Exosc2 Exosome complex component RRP4, Mus musculus

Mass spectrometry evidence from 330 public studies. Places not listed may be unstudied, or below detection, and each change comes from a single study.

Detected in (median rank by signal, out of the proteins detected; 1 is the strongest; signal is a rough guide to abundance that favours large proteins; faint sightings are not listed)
- activated CD4+ T cells — no. 880 of 4600 (2 studies, 870 to 900)
- activated splenocytes — no. 1100 of 5000 (1 study)
- activated B cells — no. 1400 of 7800 (2 studies, 1300 to 1600)
- hepatoma cells — no. 1600 of 8600 (1 study)
- thymus — no. 1600 of 7800 (3 studies, 1400 to 2000)
- blood progenitor cells — no. 1800 of 8300 (1 study)
- T-cell blasts — no. 1300 of 4100 (1 study)
- BV-2 cells — no. 1600 of 6200 (3 studies, 1500 to 2500)
- CD4+ T cells — no. 1600 of 6600 (8 studies, middle half 1400 to 2000)
- MH22a cells — no. 1600 of 6300 (1 study)
- marginal zone B cells — no. 1500 of 4900 (1 study)
- splenic marginal zone B cells — no. 1500 of 4900 (1 study)
- naive CD4+ T cells — no. 1300 of 3800 (3 studies, 1300 to 1600)
- naive CD8+ T cells — no. 1500 of 4700 (2 studies, 1400 to 1600)
- fetal liver HSPCs — no. 1300 of 3300 (1 study)
- spleen T cells — no. 1300 of 3300 (1 study)
- spleen B cells — no. 1800 of 5900 (2 studies)
- neuroblastoma tumor — no. 2100 of 8200 (2 studies, 1900 to 2300)
- CD8+ T cells — no. 1900 of 6600 (13 studies, middle half 1300 to 2000)
- kidney medullary cells — no. 1500 of 4200 (1 study)
- intestinal epithelial cells — no. 2000 of 7300 (1 study)
- mIMCD-3 cells — no. 1700 of 5100 (2 studies, 1300 to 2100)
- pancreatic cancer organoids — no. 1700 of 5100 (1 study)
- J774A.1 cells — no. 1900 of 5900 (1 study)
- Neuro-2a cells — no. 2100 of 7200 (2 studies, 1700 to 2500)
- small cell lung cancer cells — no. 1900 of 5700 (1 study)
- neural stem cells — no. 1600 of 4000 (3 studies, 930 to 2500)
- microglia — no. 2000 of 6000 (9 studies, middle half 1500 to 3000)
- muscle satellite cells — no. 1300 of 2700 (1 study)
- cytotoxic T cells — no. 2100 of 6600 (5 studies, 1600 to 2300)
- Th2 cells — no. 2200 of 7200 (2 studies, 1900 to 2500)
- Hepa 1-6 cells — no. 2000 of 6100 (2 studies, 1800 to 2300)
- gastruloids — no. 1800 of 5000 (1 study)
- head — no. 2000 of 5800 (1 study)
- activated T cells — no. 1300 of 2300 (1 study)
- peritoneal macrophages — no. 2200 of 6800 (1 study)
- pluripotent stem cells — no. 2300 of 7000 (1 study)
- anterior presomitic mesoderm — no. 2400 of 7500 (1 study)
- somites — no. 2400 of 7500 (1 study)
- embryonic stem cells — no. 2000 of 5000 (25 studies, middle half 1600 to 2400)
- BMA3.1A7 cells — no. 2100 of 5500 (1 study)
- natural killer cells — no. 1900 of 4600 (2 studies, 1700 to 2100)
- mammary tumor cells — no. 1500 of 2700 (1 study)
- mini-oocytes — no. 2300 of 6000 (1 study)
- lung adenocarcinoma cells — no. 2200 of 5500 (1 study)
- embryonic cerebral cortex — no. 2300 of 6200 (2 studies, 930 to 3600)
- alveolar macrophages — no. 1800 of 4000 (1 study)
- pre-B cells — no. 1600 of 3100 (1 study)
- full-grown oocytes — no. 1900 of 4200 (1 study)
- posterior presomitic mesoderm — no. 2600 of 7400 (1 study)
- intestinal organoids — no. 2200 of 5300 (2 studies, 2100 to 2300)
- RAW264.7 cells — no. 2200 of 5300 (3 studies, 1700 to 2500)
- Th17 cells — no. 1700 of 3100 (1 study)
- induced regulatory T cells — no. 1900 of 3800 (1 study)
- primary myoblasts — no. 2200 of 5000 (2 studies, 2100 to 2300)
- blastocyst — no. 2100 of 4400 (3 studies, 1700 to 3200)
- fibroblasts — no. 2500 of 6400 (2 studies, 1900 to 3000)
- jejunum — no. 2500 of 6700 (2 studies, 2200 to 2800)
- Hoxb8-FL cells — no. 1600 of 2600 (1 study)
- B cells — no. 2400 of 6000 (3 studies, 1800 to 3200)
- spleen — no. 2600 of 7000 (10 studies, middle half 2400 to 3200)
- embryonic fibroblasts — no. 2500 of 6400 (21 studies, middle half 2300 to 3000)
- immortalized macrophages — no. 2200 of 4900 (1 study)
- CGR8 cells — no. 2500 of 6000 (1 study)
- lymph node T cells — no. 2700 of 7000 (1 study)
- cancer-associated fibroblasts — no. 2400 of 5500 (1 study)
- AML12 cells — no. 2400 of 5800 (2 studies, 2100 to 2800)
- mast cells — no. 2600 of 6600 (1 study)
- lens fiber cells — no. 1600 of 2400 (1 study)
- LLC cells — no. 2400 of 5500 (1 study)
- AML cells — no. 2500 of 5600 (1 study)
- retinal progenitor cells — no. 2300 of 4700 (1 study)
- NSC-34 cells — no. 2600 of 6300 (1 study)
- E0771 cells — no. 2600 of 6000 (1 study)
- forebrain excitatory neurons — no. 2300 of 4700 (1 study)
- spermatocytes — no. 2800 of 7000 (1 study)
- T cells — no. 2600 of 6100 (3 studies, 1000 to 3100)
- cortical cultures (Mus musculus with Human alphaherpesvirus 1) — no. 2200 of 4100 (1 study)
- immortalized bone marrow-derived macrophages — no. 2200 of 4400 (5 studies, 2100 to 3100)
- IMG microglial cells — no. 3000 of 7700 (2 studies, 2900 to 3100)
- bone marrow pro/pre-B cells — no. 2200 of 4200 (1 study)
- brain endothelial cells — no. 1800 of 2800 (1 study)
- splenic red pulp macrophages — no. 2700 of 6400 (1 study)
- preCFU-E bone marrow progenitors — no. 2300 of 4400 (1 study)
- bEnd.3 cells — no. 2500 of 5300 (2 studies, 1500 to 3500)
- NCU10K cells — no. 2100 of 3600 (1 study)
- spinal cord macrophages — no. 3200 of 8400 (1 study)
- embryo — no. 2600 of 5400 (2 studies, 2000 to 3100)
- ML-1 cells — no. 2900 of 7000 (1 study)
- morula — no. 2000 of 3300 (1 study)
- iKras PDAC cells — no. 2600 of 5100 (1 study)
- B16-F10 cells — no. 3100 of 7400 (1 study)
- Pfa1 cells — no. 2300 of 4100 (1 study)
- muscle stem cells — no. 2800 of 5900 (2 studies, 2500 to 3000)
- testis — no. 3300 of 8400 (3 studies, 1600 to 4300)
- N9 microglia — no. 2900 of 6300 (1 study)
- colon — no. 3500 of 8800 (3 studies, 2600 to 4300)
- cultured microglia — no. 3100 of 7000 (1 study)
- LM3 cells — no. 2800 of 5800 (1 study)
- preMegE bone marrow progenitors — no. 2400 of 4200 (1 study)
- glomeruli — no. 3700 of 9700 (1 study)
- NIH-3T3 cells — no. 2800 of 5800 (4 studies, 2400 to 3200)
- cortical cultures — no. 2500 of 4200 (1 study)
- Paneth cells — no. 2600 of 4600 (1 study)
- MutuDC cells — no. 3000 of 6400 (1 study)
- ovary — no. 3200 of 6900 (2 studies, 2500 to 3900)
- bone marrow — no. 3400 of 7600 (2 studies, 3000 to 3700)
- retina — no. 2900 of 5400 (6 studies, 2600 to 5000)
- Paneth cells (Mus musculus with Salmonella enterica) — no. 2600 of 4600 (1 study)
- lineage-negative bone marrow cells — no. 2500 of 4000 (1 study)
- colon (Mus musculus with Citrobacter rodentium) — no. 2700 of 4700 (1 study)
- Hoxb8 progenitor cells — no. 2800 of 4800 (1 study)
- colon epithelial cells — no. 2800 of 4700 (1 study)
- embryo head — no. 3500 of 7400 (1 study)
- GT1-7 cells — no. 2500 of 3700 (1 study)
- pancreatic cancer cells — no. 3500 of 7100 (1 study)
- peritoneal exudate cells — no. 2800 of 4700 (1 study)
- C2C12 myotubes — no. 3000 of 5300 (2 studies, 2400 to 3600)
- Ba/F3 cells — no. 2900 of 4900 (3 studies, 1600 to 3300)
- hematopoietic progenitor cells — no. 3400 of 6600 (1 study)
- ileum — no. 3300 of 6100 (1 study)
- MEF cells — no. 3000 of 5100 (1 study)
- round spermatids — no. 3600 of 7000 (1 study)
- spinal cord stem cell cultures — no. 3000 of 4900 (1 study)
- cortical neurons — no. 3200 of 5500 (3 studies, 1700 to 5500)
- thoracic aorta — no. 3900 of 7900 (1 study)
- CLU177 cells — no. 2800 of 4100 (1 study)
- bone marrow monocytes — no. 2900 of 4200 (1 study)
- Hoxb8-derived macrophages — no. 3100 of 5100 (2 studies, 2800 to 3400)
- cardiac outflow tract — no. 3500 of 6200 (1 study)
- spermatogonia — no. 3800 of 7300 (1 study)
- preosteoclasts — no. 3300 of 5600 (1 study)
- pancreas — no. 3800 of 7400 (2 studies, 3400 to 4200)
- distal colon — no. 3500 of 6000 (1 study)
- liver — no. 3600 of 6200 (29 studies, middle half 2800 to 4000)
- cortical neurons (Mus musculus with West Nile virus) — no. 3200 of 4800 (1 study)
- bone marrow neutrophils — no. 3000 of 4200 (1 study)
- proximal colon — no. 3500 of 5900 (1 study)
- epididymal white adipose tissue — no. 3200 of 4800 (1 study)
- bone marrow-derived macrophages — no. 3700 of 6300 (5 studies, 2600 to 4100)
- hepatocytes — no. 3900 of 7100 (2 studies, 3500 to 4200)
- lung — no. 4000 of 7400 (8 studies, middle half 3900 to 4500)
- podocytes — no. 4000 of 7400 (1 study)
- B16 cells — no. 3500 of 5600 (1 study)
- γδT17 cells — no. 3700 of 6100 (1 study)
- C2C12 cells — no. 3700 of 6100 (2 studies, 3000 to 4500)
- cardiomyocytes — no. 3500 of 5500 (1 study)
- blood myeloid cells — no. 3700 of 6000 (1 study)
- tenocytes — no. 3800 of 6200 (1 study)
- liver sinusoidal endothelial cells — no. 3900 of 6500 (1 study)
- forebrain — no. 4200 of 7600 (1 study)
- large intestine — no. 4200 of 7300 (1 study)
- cortical astrocytes — no. 4000 of 6500 (1 study)
- brown adipose tissue — no. 3700 of 5700 (2 studies, 3200 to 4200)
- pancreatic islets — no. 4500 of 8500 (2 studies, 4200 to 4900)
- kidney — no. 4300 of 7400 (7 studies, 2400 to 5200)
- astrocytes — no. 4200 of 6800 (2 studies, 4100 to 4200)
- heart — no. 3800 of 5500 (3 studies, 2800 to 4900)
- small intestine — no. 4300 of 6900 (1 study)
- gonadal adipose tissue — no. 4200 of 6400 (1 study)
- brain — no. 5300 of 9400 (3 studies, 5100 to 6000)
- sciatic nerve — no. 4700 of 7100 (2 studies, 4400 to 4900)
- MIN6 cells — no. 5300 of 8300 (1 study)
- kidney glomerulus — no. 5500 of 8800 (1 study)
- intestine — no. 5300 of 8000 (1 study)
- stomach — no. 5200 of 7700 (3 studies, 4300 to 5300)
- cerebral cortex — no. 5200 of 7700 (2 studies, 4500 to 5900)
- primary neurons — no. 5700 of 9200 (1 study)
- dorsal root ganglion — no. 5800 of 8800 (2 studies, 5500 to 6100)
- thalamus — no. 6100 of 8800 (1 study)
- visceral adipose tissue — no. 6100 of 8700 (1 study)

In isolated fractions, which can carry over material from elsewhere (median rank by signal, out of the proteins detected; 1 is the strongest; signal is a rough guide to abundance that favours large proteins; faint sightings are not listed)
- embryonic stem cells, nucleus — no. 840 of 4200 (3 studies, 740 to 930)
- J774 macrophages, light membranes — no. 740 of 3100 (1 study)
- embryonic stem cells, chromatin — no. 1100 of 6100 (2 studies, 440 to 1800)
- pluripotent stem cells, chromatin — no. 1200 of 5600 (1 study)
- C2C12 cells, nucleus — no. 1300 of 5800 (1 study)
- bone marrow, cytoplasm — no. 1500 of 7300 (1 study)
- brain microvessels, microvascular fragments — no. 1700 of 9100 (1 study)
- bone marrow, membranes — no. 2200 of 8900 (1 study)

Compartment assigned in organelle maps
- nucleus, non-chromatin — E14TG2a cells
- nucleus — RAW264.7 cells

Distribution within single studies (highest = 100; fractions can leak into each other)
- microglia 100, BV-2 cells 34, cultured microglia 18
- liver 100, kidney 83, brain 58
- fractions of neural stem cells: nucleus 100, cytosol 66, whole 48

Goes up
- trametinib plus nintedanib (3 days) vs untreated, in secreted proteins in concentrated culture supernatant of mouse 9091 pancreatic cancer cells: 1.9× (n=3)
- blastocyst vs full-grown oocyte, in blastocysts from C57BL/6J female x PWK/PhJ male mice, cultured in vitro from 8-cell embryos vs full-grown oocytes of C57BL/6J female mice: 4.3× (n=2)
- LPS (48 h) vs untreated, wild type, in bone marrow-derived macrophages from mice: quantified only in WT LPS 48h (n=3)
- liver-specific Lonp1 knockout vs wild type, in liver of mice: 1.6× (n=3)

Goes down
- Compound 27 Elovl1 inhibitor (5 days) vs vehicle, in cytoplasmic fraction of bone marrow cells from INR leukemic mice co-cultured with bone marrow endothelial cells: 1.6× (n=3)
- 4 weeks vs 1 week of age, in brain of C57BL/6J mice: 2× (n=9)
- C. rodentium-attached vs non-attached cells, CRM12 infection at 6 dpi, in EpCAM+ colonic epithelial cells sorted from distal colon of C57BL/6 mice: 1.3× (n=3)
- day 4 neutrophils vs day 0 progenitors, control cells, in neutrophils differentiated from mouse Hoxb8 cells for 4 days vs mouse Hoxb8 cell-derived progenitors, before differentiation: 1.9× (n=3)
- GLP-1RA vs vehicle, in hypothalamus of male diet-induced obese C57BL/6J mice: 1.7× (n=5)
- 4 weeks vs 1 week of age, in kidney of C57BL/6J mice: 1.5× (n=10)
- IL-4 and IL-33 vs untreated, in cultured primary mouse mast cells: 2.1× (n=4)
- IgE, IL-4 and IL-33 vs untreated, in cultured primary mouse mast cells: 1.9× (n=4)
- postnatal day 5 vs day 2, in oocytes isolated from mouse ovaries: 2× (n=6)
- beta-cell Vps41 knockout vs floxed control, in pancreatic islets of female mice: 1.5× (n=3)

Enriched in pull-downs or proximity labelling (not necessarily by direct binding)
- EdU pulse-chase (2 h) vs DMSO control with 2 h chase, in streptavidin pull-downs of EdU-labelled DNA-bound proteins from murine polyomavirus-infected C57 mouse embryonic fibroblasts: quantified only in Chase EdU (n=5)
- DIS3L-GFP pull-down vs wild-type mock pull-down, in anti-GFP pull-downs from liver of Dis3l-GFP knock-in mice and wild-type mice: quantified only in Liver DIS3L-GFP (n=2)
- KLF5 antibody pull-down vs IgG control, in anti-KLF5 and control IgG immunoprecipitations from mouse trophoblast stem cells: quantified only in TSC KLF5 (n=3)

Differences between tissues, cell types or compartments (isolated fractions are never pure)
- MoVes vs small EVs, in extracellular vesicles from mouse 4T1 breast cancer cells: 5.2× lower (n=3)
- MoVes vs large EVs, in extracellular vesicles from mouse 4T1 breast cancer cells: 6.7× lower (n=3)
- brain capillary fraction vs whole brain lysate, in Mus musculus: 3.6× higher (n=4)
- kidney vs brain, in Mus musculus: 1.4× higher (n=2)
- kidney vs liver, ZT7, in Mus musculus nuclear extract: 1.8× lower (n=3)
- liver vs brain, in Mus musculus: 1.7× higher (n=2)
- lung vs liver, ZT7, in Mus musculus nuclear extract: 2.1× lower (n=3)
- nucleus vs whole cell input, in mouse neural stem cells: 2× higher (n=4)
- TIS vs parental cell lysate, in Mus musculus T-cell blasts: 3.9× lower (n=3)
- exosomes vs parental cell lysate, in Mus musculus T-cell blasts: 4.6× lower (n=3)

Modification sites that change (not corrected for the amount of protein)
- S124 phosphorylation (Q8VBV3): MEK inhibitor vs DMSO, in mouse Ba/F3 pro-B cells expressing JAK2 V617F: quantified only in DMSO (n=4)
- S124 phosphorylation (Q8VBV3): long-acting glucagon analogue vs vehicle, chow diet, in liver of mice: 3.4× higher (n=4)
- S124 phosphorylation (Q8VBV3): 32 °C vs 37 °C, both in 350 mOsm/l medium, in quiescent primary lung fibroblasts from mice, grown to confluence in culture: 1.6× higher (n=2)
- S124 phosphorylation (Q8VBV3): Fgfr2 lacking exon 18 overexpression vs GFP, in mouse NMuMG mammary epithelial cells stably expressing the indicated construct: 1.6× lower (n=4)
- S124 phosphorylation (Q8VBV3): Fgfr2 lacking exon 18 fused to Bicc1 vs full-length Fgfr2 fused to Bicc1, in mouse NMuMG mammary epithelial cells stably expressing the indicated construct: 1.5× lower (n=3)